PE O-18:0_18:3

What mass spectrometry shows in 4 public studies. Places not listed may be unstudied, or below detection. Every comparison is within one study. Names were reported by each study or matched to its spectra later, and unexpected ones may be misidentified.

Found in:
  MCF-7 cells (Homo sapiens)	1 study
  A549 cells (Homo sapiens)	1 study
  spleen (Myotis lucifugus)	1 study
  spleen (Myotis lucifugus with Pseudogymnoascus destructans)	1 study
  white adipose tissue (Myotis lucifugus)	1 study